Putative vitellogenin-2 (A0A6B0VGF6), Ixodes ricinus

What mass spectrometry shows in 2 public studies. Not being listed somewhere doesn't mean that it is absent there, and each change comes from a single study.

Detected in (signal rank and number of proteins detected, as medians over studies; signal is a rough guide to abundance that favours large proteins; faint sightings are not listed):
• hemocytes: no. 92 of 220 (1 study)
• midgut: no. 280 of 800 (1 study)

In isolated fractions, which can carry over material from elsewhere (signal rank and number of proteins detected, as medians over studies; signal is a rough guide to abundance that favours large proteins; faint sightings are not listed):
• hemolymph plasma, blood plasma: no. 10 of 310 (1 study)